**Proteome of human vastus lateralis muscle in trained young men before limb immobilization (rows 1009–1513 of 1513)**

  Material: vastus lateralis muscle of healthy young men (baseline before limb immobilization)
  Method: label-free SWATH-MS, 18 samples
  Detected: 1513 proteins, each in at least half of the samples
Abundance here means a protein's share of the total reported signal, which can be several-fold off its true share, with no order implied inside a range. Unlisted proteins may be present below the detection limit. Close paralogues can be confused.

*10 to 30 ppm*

  AKR1A1
  ALDH7A1
  ALPK3
  AMPD3
  AP1B1
  APRT
  ARF5
  ARPC4
  ATAD3A
  ATXN10
  BCAP31
  BGN
  BLMH
  C1QBP
  CBR4
  CKAP4
  CLIC5
  COPS8
  CSNK2A3
  CSRP1
  CUTC
  DDX3Y
  DRG1
  DYNLL2
  ECHDC1
  EIF2S3
  EIF5
  EPS15L1
  FARSA
  FLOT2
  GCSH
  GET3
  GGCT
  GMPR
  GNB1
  GNB4
  GRB2
  GSTZ1
  HNRNPU
  HRC
  HYOU1
  JPH2
  KTN1
  MCTS1
  MLIP
  MYO18B
  MYO1C
  NAGK
  NARS1
  P0DOX6 – Immunoglobulin mu heavy chain
  PITRM1
  PLPBP
  PNPT1
  PPIB
  PPP2R2A
  PRKAB2
  PRMT1
  RAB11B
  RIDA
  RPL30
  RPS5
  RSU1
  SCP2
  SDR39U1
  SEPTIN7
  SIRT2
  STOML2
  STUB1
  TATDN1
  TIMM10
  TIMM8A
  TMEM143
  TPP2
  TPPP3
  TPSAB1
  UBE2K
  UFL1
  USP24
  VARS1
  YWHAH

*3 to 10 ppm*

  A1BG
  ABCF1
  ABHD10
  ABHD14B
  ABI3BP
  ABLIM2
  ACAA1
  ACAD8
  ACSS1
  ADD1
  ADH1A
  ADIPOQ
  ADIRF
  ADPRS
  AIMP1
  AIMP2
  AKAP12
  AKR1C3
  AMBP
  ANK3
  ANKRD1
  AP2M1
  APMAP
  APOC2
  APOE
  APPL1
  ARCN1
  ARF1
  ARF4
  ARHGDIB
  ARPC2
  ARPC3
  ASAH1
  ASPA
  ASS1
  ATP1A1
  ATP6V1A
  BCAT2
  BCKDHA
  BCKDHB
  BCKDK
  BCS1L
  C1QC
  C4A
  CACYBP
  CAP1
  CAPRIN1
  CAPZA1
  CAVIN3
  CD81
  CD99L2
  CDC42
  CDNF
  CFB
  CFHR1
  CHMP2A
  CIRBP
  CKAP5
  CLASP1
  CLEC3B
  CLIC1
  CLU
  CMPK1
  CNBP
  CNDP2
  COA6
  COASY
  COBL
  COL18A1
  COL3A1
  COPA
  COPB2
  COPE
  COPG1
  COPS3
  COPS6
  COPS7A
  COX17
  CPA3
  CRKL
  CRYM
  CSDE1
  CTSB
  CUL1
  CYB5B
  DAP3
  DARS2
  DDX19A
  DDX39B
  DEPTOR
  DIABLO
  DMAC2L
  DMTN
  DNPEP
  DNPH1
  DPP3
  DSTN
  DYNC1I2
  EARS2
  EEF1B2
  EEF2K
  EFEMP1
  EFTUD2
  EHD1
  EIF2B2
  EIF2S2
  EIF2S3B
  EIF3E
  EIF3F
  EIF3I
  EIF3J
  EIF3L
  ELOB
  EMC1
  EML1
  ENSA
  EPB41
  EPB41L2
  EPB42
  ERP29
  ESYT1
  ESYT2
  ETF1
  F13A1
  F2
  FABP5
  FAHD1
  FAHD2A
  FAM114A2
  FARSB
  FBLN1
  FERMT2
  FKBP2
  FKBP4
  FKBP5
  FTL
  FXN
  FXR1
  GALM
  GANAB
  GCLC
  GDE1
  GFM1
  GLRX3
  GLRX5
  GNAI2
  GNAQ
  GNB2
  GNPDA2
  GPX4
  GSPT1
  GSR
  GSS
  GSTM4
  GSTT2B
  HARS2
  HBS1L
  HCFC1
  HECTD1
  HIKESHI
  HK2
  HMGB2
  HMGCL
  HNRNPH1
  HNRNPH2
  HPR
  HPRT1
  HSD17B12
  HSD17B4
  HSD17B8
  HSPB3
  IBA57
  IGLV3-21
  IPO7
  IQGAP1
  IST1
  ITGB1
  IVD
  KCTD12
  KLHL31
  KPNA1
  KRT10
  KRT9
  LAMA4
  LCP1
  LETM1
  LIMCH1
  LNPK
  LXN
  MAP2K2
  MAP2K3
  MAT2A
  MAVS
  MCCC2
  MECR
  MFN2
  MIA2
  MICOS13
  MIX23
  MMRN2
  MPST
  MRPL24
  MRPS22
  MRPS35
  MRPS7
  MT-ND1
  MT1X
  MTPN
  MTX1
  NAE1
  NAXD
  NDUFV3
  NFU1
  NIF3L1
  NIT1
  NNMT
  NT5DC1
  NUBP2
  OCIAD1
  OPTN
  OXCT1
  PAICS
  PANK4
  PARVA
  PCCB
  PDCD5
  PDIA6
  PDK2
  PEPD
  PFDN5
  PFDN6
  PFKFB1
  PFKFB2
  PGRMC2
  PHYKPL
  PIN4
  PLIN1
  PLIN2
  PLIN5
  PMPCA
  PMPCB
  PNP
  PON1
  POSTN
  PPA1
  PPA2
  PPID
  PPIL1
  PPP1CC
  PPP1R12B
  PPP1R2B
  PPP2R5D
  PPP3CB
  PPP3R1
  PRKAA1
  PRKG1
  PRKRA
  PRMT5
  PRXL2A
  PSMB3
  PSMC4
  PSMD5
  PSMD6
  PSMD7
  PSMD9
  PSME2
  PTGR1
  PUDP
  PURA
  RAB12
  RAB21
  RAB2B
  RAB5B
  RABEP1
  RBM38
  RCN1
  RCSD1
  RNPEP
  RPL10
  RPL11
  RPL13A
  RPL18A
  RPL24
  RPL32
  RPL38
  RPL3L
  RPL9
  RPS10
  RPS13
  RPS28
  RRAS2
  RRBP1
  RTCA
  RTRAF
  S100A11
  S100A4
  S100A9
  SCARB2
  SCFD1
  SCRN2
  SERBP1
  SERPINA3
  SET
  SETD7
  SFPQ
  SIRT3
  SIRT5
  SLK
  SMS
  SNRPA1
  SNRPD3
  SNU13
  SNX12
  SORBS1
  SORBS2
  SORD
  SQOR
  SRI
  SRSF7
  SSBP1
  STOM
  STRN3
  STT3B
  SUB1
  TARS1
  TBCB
  TGFBI
  THBS4
  THNSL1
  THOP1
  TIMM21
  TIMM50
  TIMM8B
  TIPRL
  TKFC
  TKT
  TMED9
  TMEM126A
  TMEM205
  TMEM38A
  TNS1
  TPSD1
  TUBB6
  TXN2
  UBR3
  UBR4
  USP15
  VAMP3
  VPS13C
  VPS4A
  VTA1
  WDR44
  WNK1
  XRCC5

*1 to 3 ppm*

  AARSD1
  ABCF2
  ABLIM1
  ADH1B
  AKR1C2
  ANP32E
  AP2B1
  C9
  CC2D1A
  CCAR2
  CDV3
  CLIC4
  CLINT1
  CLTB
  COA4
  COPB1
  CUL2
  CYRIB
  DDX17
  DPT
  EEA1
  EHBP1L1
  ELAVL1
  EPN1
  ERAP1
  FLII
  FUBP1
  GTPBP1
  HARS1
  HMBS
  KHSRP
  KLKB1
  LANCL2
  LMNB1
  LPCAT3
  LRRFIP2
  LSS
  MARCKS
  MYL4
  NIBAN1
  NT5C
  P0DOX8 – Immunoglobulin lambda-1 light chain
  PPM1A
  PPP2R5A
  PRRC1
  RABGGTB
  ROCK2
  RUVBL1
  SARNP
  SARS2
  SELENOW
  SERPIND1
  SF3B1
  SMTN
  SNRPD2
  SSPN
  STAT3
  STAT5A
  STAT5B
  STX7
  STXBP3
  SUGT1
  TARDBP
  TINAGL1
  TRIM25
  WBP2
  ZYG11B
  ZYX

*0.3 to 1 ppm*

  FBLN5
  IFI16
  PPTC7